# Caenorhabditis elegans CELE_F58G6.7, Copper transport protein [Q95QD9]

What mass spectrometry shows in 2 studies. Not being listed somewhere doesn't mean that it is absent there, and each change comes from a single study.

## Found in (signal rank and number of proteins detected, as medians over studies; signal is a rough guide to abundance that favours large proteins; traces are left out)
- intestine — rank 1500 of 2100 (1 study)

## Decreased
- UV-B (60 mJ/cm2, 6 h) vs mock treatment [whole L1 larvae of Caenorhabditis elegans (wild type N2)]: 45× (n=5)
- UV-B (60 mJ/cm2, 6 h) vs mock treatment [whole L1 larvae of Caenorhabditis elegans lin-52(n771) mutants]: 26× (n=5)

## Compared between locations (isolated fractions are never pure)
- gonad vs intestine, single-worm tissue [Caenorhabditis elegans]: quantified only in intestine, 1 worm (n=6)
- gonad vs intestine, tissue pooled from five worms [Caenorhabditis elegans]: quantified only in intestine, 5 worms (n=4)
- gonad vs intestine [Caenorhabditis elegans]: quantified only in intestine (n=3)